## dsbD – Thiol:disulfide interchange protein DsbD in Escherichia coli [P36655]

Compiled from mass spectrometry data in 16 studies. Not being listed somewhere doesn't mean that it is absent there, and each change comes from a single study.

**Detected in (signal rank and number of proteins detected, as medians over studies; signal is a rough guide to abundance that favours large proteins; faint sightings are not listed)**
cultured cells: no. 1400 of 2300 (11 studies, middle half 1300 to 1600)
cultured cells (Escherichia coli with Escherichia virus T7): no. 1600 of 2700 (1 study)
cultured cells (Escherichia coli with Escherichia phage hildybeyeler): no. 1700 of 2400 (1 study)

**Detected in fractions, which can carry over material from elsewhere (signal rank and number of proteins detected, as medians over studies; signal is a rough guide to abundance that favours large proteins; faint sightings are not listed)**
cultured cells, membrane vesicles, gradient fraction 4: no. 370 of 2000 (1 study)
cultured cells, membrane vesicles, gradient fraction 3: no. 350 of 1600 (1 study)
cultured cells, membrane vesicles, gradient fraction 5: no. 420 of 2000 (1 study)
cultured cells, membrane vesicles, gradient fraction 6: no. 510 of 2000 (1 study)
cultured cells, protein aggregates: no. 600 of 2400 (1 study)
cultured cells, membranes: no. 570 of 2000 (1 study)

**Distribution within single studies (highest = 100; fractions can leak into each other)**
fractions of cultured cells: membrane vesicles, gradient fraction 4 100, membrane vesicles, gradient fraction 3 91, membrane vesicles, gradient fraction 5 80, membrane vesicles, gradient fraction 2 67, down to membrane vesicles 28

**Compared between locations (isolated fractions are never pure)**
Tris/Triton X-100-soluble fraction vs Tris-soluble fraction [Escherichia coli K-12 MG1655 cells grown in LB to early stationary phase]: quantified only in Triton-soluble (n=3)